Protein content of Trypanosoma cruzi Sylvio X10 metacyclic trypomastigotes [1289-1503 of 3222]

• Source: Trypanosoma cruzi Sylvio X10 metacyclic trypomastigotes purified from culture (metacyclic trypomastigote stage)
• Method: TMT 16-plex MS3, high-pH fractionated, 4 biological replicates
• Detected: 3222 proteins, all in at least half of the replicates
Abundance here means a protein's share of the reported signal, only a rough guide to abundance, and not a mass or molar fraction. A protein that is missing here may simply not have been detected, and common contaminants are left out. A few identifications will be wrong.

Rank,Gene,Accession,Protein,Share (%)
1289,C4B63_175g16,A0A2V2UM91,Pre-mRNA-processing factor 19,0.016
1290,C4B63_18g29,A0A2V2VJD9,Putative phosphopantothenoylcysteine decarboxylase,0.016
1291,C4B63_32g12,A0A2V2VA06,High-temperature-induced dauer-formation protein,0.016
1292,TCDM_04545,V5B0R0,Mitochondrial import receptor subunit,0.016
1293,C4B63_4g432,A0A2V2VYF5,Putative intraflagellar transport protein 80,0.016
1294,ECC02_005897,A0A7J6Y2Q6,Uncharacterized protein,0.016
1295,C4B63_13g295,A0A2V2VNP1,Putative pumilio/PUF RNA binding protein 6,0.016
1296,TCDM_04169,V5BLU1,Prokaryotic-type class I peptide chain release factors domain-containing protein,0.016
1297,TCDM_14072,V5D9H7,Uncharacterized protein,0.016
1298,TCDM_14097,V5BMY2,EF-hand domain-containing protein,0.016
1299,C4B63_87g8,A0A2V2UTG8,Putative glutamamyl carboxypeptidase,0.016
1300,TCDM_04587,V5BQC9,DNA repair protein RAD50,0.016
1301,MOQ_006546,K2MRJ0,Enkurin domain-containing protein,0.016
1302,TCDM_13774,V5AUZ7,Uncharacterized protein,0.016
1303,Tc00.1047053507491.59,Q4DRJ2,Ubiquitin-fold modifier 1,0.016
1304,TCDM_08555,V5AS26,ERGIC and golgi family 3,0.016
1305,C4B63_28g101,A0A2V2VFS6,Signal recognition particle 54 kDa protein,0.016
1306,TCDM_07811,V5B964,Large ribosomal subunit protein uL29m,0.016
1307,TCDM_06738,V5AW13,Regulatory subunit of protein kinase a-like protein,0.015
1308,C4B63_2g768,A0A2V2W2Z9,RRM domain-containing protein,0.015
1309,C4B63_59g118,A0A2V2V592,ribose-phosphate diphosphokinase,0.015
1310,TCDM_03843,V5DJ29,Cyclophilin,0.015
1311,Tc00.1047053507771.90,Q4DCL3,Nuclear pore complex protein,0.015
1312,C3747_65g65,A0A2V2WQV1,Uncharacterized protein,0.015
1313,TCDM_08797,V5BBG5,Uncharacterized protein,0.015
1314,C4B63_76g66,A0A2V2V1Q6,DUF1663 domain-containing protein,0.015
1315,C4B63_52g32,A0A2V2V1J5,Putative ADP/ATP translocase,0.015
1316,C4B63_11g84,A0A2V2VWJ8,Cilia- and flagella-associated protein 251,0.015
1317,TCDM_03134,V5BUD9,EF-hand domain-containing protein,0.015
1318,C3747_4g92,A0A2V2XK91,Prefoldin subunit 3,0.015
1319,C4B63_31g447c,A0A2V2VAP9,Putative ADG1-like protein,0.015
1320,TCDM_02425,V5B654,"1,2-Dihydroxy-3-keto-5-methylthiopentene dioxygenase",0.015
1321,C4B63_141g14,A0A2V2URM3,Putative retrotransposon hot spot (RHS) protein,0.015
1322,TCDM_01526,V5DQT5,Rac serine-threonine kinase,0.015
1323,TCDM_09121,V5BAR3,Pan3 pseudokinase domain-containing protein,0.015
1324,TCDM_03645,V5BN83,Endonuclease/exonuclease/phosphatase domain-containing protein,0.015
1325,C3747_2g43,A0A2V2XMQ0,RING-type E3 ubiquitin transferase,0.015
1326,C4B63_19g29,A0A2V2VLW1,Vesicle-fusing ATPase,0.015
1327,TCDM_04105,V5BRL1,Squalene monooxygenase,0.015
1328,Tc00.1047053508637.150,Q4DLI2,"Ribonuclease L inhibitor, putative",0.015
1329,Tc00.1047053510769.90,Q4DST7,"60S ribosomal protein L32, putative",0.015
1330,C3747_184g52,A0A2V2W2R9,"Putative guide RNA associated protein, GAP1",0.015
1331,C4B63_196g28,A0A2V2UNW0,Uncharacterized protein,0.015
1332,C3747_43g94,A0A2V2WYA8,mRNA (guanine-N(7))-methyltransferase,0.015
1333,C3747_23g342,A0A2V2X6J2,ubiquitinyl hydrolase 1,0.015
1334,Tc00.1047053510817.60,Q4CYG8,Lysine decarboxylase-like protein,0.015
1335,C4B63_42g192,A0A2V2V5T6,N-acetyltransferase B complex (NatB) non catalytic subunit,0.015
1336,tccb,O61066,Cathepsin B-like protease,0.015
1337,Tc00.1047053510645.20,Q4CXJ4,"Nuclear transcription factor, putative",0.015
1338,Tc00.1047053511277.350,Q4E5F9,"Tubulin-specific chaperone, putative",0.015
1339,TCDM_01809,V5BP17,Choline/carnitine acyltransferase domain-containing protein,0.015
1340,C3747_23g130,A0A2V2X972,Uncharacterized protein,0.015
1341,C4B63_47g31,A0A2V2V3D6,adenylate kinase,0.015
1342,TCDM_00206,V5BY63,Pentacotripeptide-repeat region of PRORP domain-containing protein,0.015
1343,ECC02_003643,A0A7J6Y9D1,UBA domain-containing protein,0.015
1344,C4B63_61g20,A0A2V2UZ80,Putative vesicle transport v-SNARE protein,0.015
1345,A0A2S1JL57,A0A2S1JL57,Aldo/keto reductase,0.015
1346,C4B63_16g95,A0A2V2VPY0,RNA helicase,0.015
1347,C4B63_46g19,A0A2V2V9H4,Spindle assembly abnormal 4,0.015
1348,Tc00.1047053506247.310,Q4E124,Cytochrome b5 heme-binding domain-containing protein,0.015
1349,Tc00.1047053509789.50,Q4CZS1,"Rab-like GTPase activating protein, putative",0.015
1350,C4B63_13g189,A0A2V2VNV7,Putative ubiquitin-like protein,0.015
1351,TCDM_07382,V5DAV6,Mucin-associated surface protein (MASP),0.015
1352,Tc00.1047053510325.40,Q4CXY2,"Acyltransferase, putative",0.015
1353,Tc00.1047053510525.40,Q4D6W5,Uncharacterized protein,0.015
1354,C4B63_4g477,A0A2V2VYE1,RNA helicase,0.015
1355,C3747_89g850c,A0A2V2WJF6,Small nuclear ribonucleoprotein E,0.015
1356,C3747_62g185,A0A2V2WSF9,Putative actin,0.015
1357,Tc00.1047053508851.59,Q4DJC9,"ATP synthase, putative",0.015
1358,Tc00.1047053509627.40,Q4CY99,Uncharacterized protein,0.015
1359,C4B63_11g64,A0A2V2VTB4,Protein kinase domain-containing protein,0.015
1360,TCDM_08472,V5BC74,AMP-dependent synthetase/ligase domain-containing protein,0.015
1361,C4B63_4g469,A0A2V2VZ77,C-CAP/cofactor C-like domain-containing protein,0.015
1362,TCDM_01419,V5BYW3,TOG domain-containing protein,0.015
1363,C4B63_11g70,A0A2V2VSC8,Putative mitochondrial RNA binding complex 1 subunit,0.015
1364,C4B63_12g313,A0A2V2VQH3,Uncharacterized protein,0.015
1365,Tcc2i18.5,Q8ST48,Putative 40S ribosomal protein S15,0.015
1366,C4B63_43g216,A0A2V2V749,Uncharacterized protein,0.015
1367,TC3_47I12.8,Q8T2W9,TC3_47I12.8,0.014
1368,TCDM_13977,V5BSV4,inorganic diphosphatase,0.014
1369,C4B63_11g98,A0A2V2VSF3,TRF-Interacting Factor 2,0.014
1370,TCDM_08559,V5BGM8,Smr domain-containing protein,0.014
1371,C4B63_147g165c,A0A2V2UND0,Putative ribosomal protein L38,0.014
1372,C4B63_44g149,A0A2V2V4N2,ubiquitinyl hydrolase 1,0.014
1373,Tc00.1047053506821.100,Q4DNN5,Nudix hydrolase domain-containing protein,0.014
1374,C4B63_207g3,A0A2V2UKC0,J domain-containing protein,0.014
1375,C4B63_44g193,A0A2V2V3Y7,Putative mitochondrial RNA binding complex 1 subunit,0.014
1376,TCDM_08160,V5ASU9,Poly(A)-specific ribonuclease PARN,0.014
1377,MOQ_005889,K2M5W0,Uncharacterized protein,0.014
1378,Tc00.1047053506227.110,Q4DSV9,Uncharacterized protein,0.014
1379,C4B63_58g58,A0A2V2UZX0,Leucine-rich repeat protein (LRRP),0.014
1380,C4B63_336g16,A0A2V2UHB4,Putative amino acid transporter,0.014
1381,TCDM_14364,V5BT87,Uncharacterized protein,0.014
1382,TCDM_03810,V5BIH7,Leucine-rich repeat protein,0.014
1383,Tc00.1047053504231.20,Q4CSH4,Dymeclin,0.014
1384,C4B63_2g412,A0A2V2W270,Putative R27-2 protein,0.014
1385,C3747_85g180,A0A2V2WKD8,Putative signal recognition particle,0.014
1386,C3747_98g95,A0A2V2WHI4,Putative ATP-dependent zinc metallopeptidase,0.014
1387,ECC02_010276,A0A7J6XRX3,ODAD1 central coiled coil region domain-containing protein,0.014
1388,Tc00.1047053511025.10,Q4DD42,Cytoplasmic dynein 2 light intermediate chain 1,0.014
1389,C4B63_147g59,A0A2V2UR81,Trafficking protein particle complex subunit,0.014
1390,TCDM_10532,V5B755,Symplekin C-terminal domain-containing protein,0.014
1391,C4B63_18g170,A0A2V2VK17,non-specific serine/threonine protein kinase,0.014
1392,TCDM_06646,V5BKV0,RRM domain-containing protein,0.014
1393,C4B63_18g308,A0A2V2VJL5,sphinganine-1-phosphate aldolase,0.014
1394,C4B63_326g16,A0A2V2UKU7,Putative dihydrolipoamide dehydrogenase,0.014
1395,Tc00.1047053503669.20,Q4CPA6,Uncharacterized protein,0.014
1396,TCDM_09736,V5BDW2,3-methylcrotonyl-CoA carboxylase,0.014
1397,C4B63_28g112,A0A2V2VBZ1,Mitochondrial RNA binding protein 1,0.014
1398,TCDM_10292,V5BCH0,fructose-bisphosphatase,0.014
1399,Tc00.1047053511867.190,Q4DKP7,Tubulin gamma chain,0.014
1400,C4B63_47g68,A0A2V2V5N4,Epsin,0.014
1401,TCDM_06281,V5BLG2,Uncharacterized protein,0.014
1402,TCDM_05787,V5AXX8,Uncharacterized protein,0.014
1403,C3747_41g1242c,A0A2V2WYR7,Prefoldin subunit,0.014
1404,TCDM_07535,V5BIS2,Uncharacterized protein,0.014
1405,TCDM_00555,V5BSD1,IQ calmodulin-binding protein,0.014
1406,C4B63_30g130,A0A2V2VH99,Mitochondrial RNA binding complex 1 subunit,0.014
1407,TCDM_04489,V5BGF1,Uncharacterized protein,0.014
1408,C4B63_4g459,A0A2V2W451,DUF6787 domain-containing protein,0.014
1409,C4B63_32g32,A0A2V2VDP9,Uncharacterized protein,0.014
1410,ECC02_007535,A0A7J6XZR6,Guide RNA-binding protein of 21 kDa,0.014
1411,C3747_62g760c,A0A2V2V6P5,Putative 60S ribosomal protein L30,0.014
1412,C3747_9g355,A0A2V2XFK1,Leucine-rich repeat protein,0.014
1413,Tc00.1047053506195.160,Q4DXL0,DUF1935 domain-containing protein,0.014
1414,TCDM_01508,V5DQS5,DUF4139 domain-containing protein,0.014
1415,MOQ_001192,K2NLJ5,Proteasome subunit beta,0.014
1416,C4B63_19g140,A0A2V2VIX8,Putative elongation factor 2,0.014
1417,Tc00.1047053509157.60,Q4DTE0,"1-acyl-sn-glycerol-3-phosphate acyltransferase, putative",0.014
1418,TCDM_00444,V5BWU6,U2 small nuclear ribonucleoprotein 40K,0.014
1419,ECC02_001677,A0A7J6YEW0,Protein kinase domain-containing protein,0.014
1420,ECC02_003292,A0A7J6YB95,Clu domain-containing protein,0.014
1421,C4B63_78g20,A0A2V2UYC6,Putative nucleolar RNA-binding protein,0.014
1422,C4B63_13g191,A0A2V2VNW6,Uncharacterized protein,0.014
1423,C4B63_29g179,A0A2V2VE39,V-type proton ATPase subunit,0.014
1424,C3747_15g186,A0A2V2XB33,Putative centrin,0.014
1425,TCDM_00682,V5C1B1,Sister chromatid cohesion protein,0.014
1426,TCDM_04359,V5B1E9,Uncharacterized protein,0.014
1427,C4B63_33g144,A0A2V2VC53,Transglutaminase-like domain-containing protein,0.014
1428,C3747_13g392,A0A2V2XCI4,Putative katanin,0.014
1429,Tc00.1047053507583.20,Q4CX97,"Nucleolar protein, putative",0.014
1430,C3747_73g12,A0A2V2WQH6,Putative DnaJ chaperone protein,0.013
1431,C4B63_81g42,A0A2V2V0Q8,Transmembrane emp24 domain-containing protein,0.013
1432,C4B63_49g685c,A0A2V2V2K7,snRNP core protein D1,0.013
1433,C4B63_330g12,A0A2V2UHC5,Eukaryotic translation initiation factor 4E-4,0.013
1434,C4B63_42g223,A0A2V2V7U9,TBC1 domain family member 23,0.013
1435,C4B63_605g2,A0A2V2UKC1,Putative retrotransposon hot spot (RHS) protein,0.013
1436,C4B63_4g433,A0A2V2W1Q9,EF-hand domain-containing protein,0.013
1437,ECC02_007536,A0A7J6XYA0,Uncharacterized protein,0.013
1438,C4B63_58g67,A0A2V2V240,glutaryl-CoA dehydrogenase (ETF),0.013
1439,TCDM_03616,V5BNH8,Pyroglutamyl-peptidase I (PGP),0.013
1440,C4B63_127g27,A0A2V2URA9,Cilia- and flagella-associated protein 43,0.013
1441,TCDM_06824,V5DBT5,Carnitine O-palmitoyltransferase II,0.013
1442,C4B63_201g21,A0A2V2UPP7,Putative retrotransposon hot spot (RHS) protein,0.013
1443,C4B63_23g71,A0A2V2VFK0,Template-activating factor I,0.013
1444,C3747_333g106c,A0A2V2V0R2,Uncharacterized protein,0.013
1445,MOQ_000828,K2NVE2,"Retrotransposon hot spot (RHS) protein, putative",0.013
1446,Tc00.1047053503971.50,Q4CY35,Trichohyalin-plectin-homology domain-containing protein,0.013
1447,TCDM_01530,V5BPP6,LRRK2 ARM repeat domain-containing protein,0.013
1448,MOQ_002747,K2NWV2,Transmembrane protein,0.013
1449,TCDM_06028,V5BCY2,Peptidase S54 rhomboid domain-containing protein,0.013
1450,Tc00.1047053509671.90,Q4DJZ3,"COP-coated vesicle membrane protein gp25L, putative",0.013
1451,C4B63_4g431,A0A2V2VYS5,Intraflagellar transport protein 52,0.013
1452,Tc00.1047053510717.30,Q4CTE8,oxoglutarate dehydrogenase (succinyl-transferring),0.013
1453,TCDM_01472,V5BYZ6,RING-type domain-containing protein,0.013
1454,C4B63_6g206,A0A2V2VWH7,Uncharacterized protein,0.013
1455,C3747_28g85,A0A2V2X680,Reticulon-like protein,0.013
1456,C4B63_112g33,A0A2V2UWW0,Putative haloacid dehalogenase hydrolase,0.013
1457,C3747_117g57,A0A2V2VAX8,UBL3-like ubiquitin domain-containing protein,0.013
1458,C3747_36g159,A0A2V2X6V6,Putative prefoldin subunit,0.013
1459,C4B63_17g45,A0A2V2VKR1,Putative kinesin,0.013
1460,C3747_435g2,A0A2V2UZ34,Uncharacterized protein,0.013
1461,Tc00.1047053506753.180,Q4DLX2,Uncharacterized protein,0.013
1462,TCDM_04711,V5B0F8,Uncharacterized protein,0.013
1463,Tc00.1047053508465.120,Q4DHU5,"Syntaxin, putative",0.013
1464,C4B63_12g253,A0A2V2VQ55,Putative GTP-binding protein,0.013
1465,C3747_19g162,A0A2V2XAR4,Putative mitochondrial intermediate peptidase,0.013
1466,Tc00.1047053509563.30,Q4D008,Dynein assembly factor with WD repeat domains 1,0.013
1467,TCDM_01832,V5BXQ7,Deoxyuridine triphosphatase,0.013
1468,TCDM_03631,V5DJK9,NADH-dependent fumarate reductase,0.013
1469,TCDM_05797,V5BMH6,Dynein axonemal assembly factor 4,0.013
1470,TCDM_00730,V5BRW7,Large ribosomal subunit protein uL4m,0.013
1471,C4B63_152g41,A0A2V2UND7,Putative retrotransposon hot spot (RHS) protein,0.013
1472,C4B63_7g146,A0A2V2VVA7,Uncharacterized protein,0.013
1473,C4B63_20g154,A0A2V2VHQ1,Flagellar Member 7,0.013
1474,Tc00.1047053508551.20,Q4CQG0,40S ribosomal protein S12,0.013
1475,C4B63_48g160,A0A2V2V382,Putative mitochondrial RNA binding complex 1 subunit,0.013
1476,Tc00.1047053507811.30,Q4DDP2,ATP-dependent RNA helicase,0.013
1477,C4B63_2g442,A0A2V2W5G6,Putative Mitochondrial SSU ribosomal protein,0.013
1478,TCDM_07774,V5B988,UV excision repair protein RAD23,0.013
1479,C4B63_9g293,A0A2V2VSY2,Alpha-MPP,0.013
1480,C3747_35g55,A0A2V2X739,Glutathione synthetase,0.013
1481,C3747_47g117,A0A2V2WWK4,UBX domain-containing protein,0.013
1482,Tc00.1047053508593.110,Q4DMV7,"Arginine N-methyltransferase, putative",0.013
1483,TCDM_14439,V5B330,Uncharacterized protein,0.013
1484,Tc00.1047053509733.100,Q4DWC3,"Translation elongation factor 1-beta, putative",0.013
1485,TCDM_06084,V5AXC5,Ubiquitin-like domain-containing protein,0.013
1486,Tc00.1047053511001.60,Q4DZ37,"Protein kinase, putative",0.013
1487,C3747_10g640,A0A2V2XEB8,MsrB domain-containing protein,0.013
1488,MOQ_009306,K2LW95,"NADP-dependent alcohol hydrogenase, putative",0.012
1489,C4B63_32g50,A0A2V2VCG8,Thioredoxin-like fold domain-containing protein,0.012
1490,EIF6,K2MQ25,Eukaryotic translation initiation factor 6,0.012
1491,C4B63_16g157,A0A2V2VPJ8,Cilia- and flagella-associated protein 53,0.012
1492,TCDM_06198,V5DD63,Uncharacterized protein,0.012
1493,Tc00.1047053511585.20,Q4E180,RNA ligase (ATP),0.012
1494,C4B63_45g121,A0A2V2V6L4,"Putative 6-phosphofructo-2-kinase/fructose-2,6-biphosphatase",0.012
1495,TCDM_04784,V5BPT8,RNA helicase,0.012
1496,TCDM_00469,V5DTG5,Protein SEY1 homolog,0.012
1497,C4B63_14g159,A0A2V2VQU8,Immunodominant antigen,0.012
1498,C4B63_26g126,A0A2V2VDR5,Putative retrotransposon hot spot (RHS) protein,0.012
1499,C4B63_15g19,A0A2V2VMR6,Putative NADH-dependent fumarate reductase,0.012
1500,C3747_143g655c,A0A2V2VHP9,Uncharacterized protein,0.012
1501,TCDM_05815,V5BMI4,B30.2/SPRY domain-containing protein,0.012
1502,C4B63_10g416,A0A2V2VSC4,Uncharacterized protein,0.012
1503,Tc00.1047053511911.110,Q4DQV2,ATP-dependent RNA helicase,0.012